Chronic restraint stress and the hippocampal proteome of mice fed a Western diet

Male C57BL/6 mice were fed a Western-style diet (32% of calories from fat) for 20 weeks. One group was restrained for 2 hours a day during the final 2 weeks and was compared with unstressed mice on the same diet. Together, the diet and stress produced both anhedonia and anxiety-like behaviour. Hippocampal proteins were quantified by label-free mass spectrometry using spectral-count (emPAI) estimates.

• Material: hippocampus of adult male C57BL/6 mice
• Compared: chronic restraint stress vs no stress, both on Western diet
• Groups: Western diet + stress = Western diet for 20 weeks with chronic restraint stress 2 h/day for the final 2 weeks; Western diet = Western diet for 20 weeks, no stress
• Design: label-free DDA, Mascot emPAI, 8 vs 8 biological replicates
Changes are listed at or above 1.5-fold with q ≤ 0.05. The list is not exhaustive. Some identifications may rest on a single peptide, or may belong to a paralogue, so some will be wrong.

Of 1420 proteins tested, 2 were higher and 4 lower in “Western diet + stress” than in “Western diet”.

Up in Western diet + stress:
• Psmc5, 26S proteasome regulatory subunit 8 [3.4x, q=0.001]
• Etfdh, Electron transfer flavoprotein-ubiquinone oxidoreductase, mitochondrial [1.7x, q=0.05]

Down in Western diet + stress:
• Atp5po, ATP synthase peripheral stalk subunit OSCP, mitochondrial [2.4x, q=0.05]
• Prkcsh, Glucosidase 2 subunit beta [2.2x, q=0.05]
• Ppp3cb, Serine/threonine-protein phosphatase 2B catalytic subunit beta isoform [1.6x, q=0.05]
• Dbi, Acyl-CoA-binding protein [1.6x, q=0.05]

Under stress, the 26S proteasome regulatory subunit Psmc5 and the mitochondrial electron transfer flavoprotein dehydrogenase rose. The ATP synthase OSCP subunit, the calcineurin catalytic subunit beta, glucosidase II beta and acyl-CoA-binding protein fell. These few proteins are estimated from spectral counts and individual changes carry considerable uncertainty.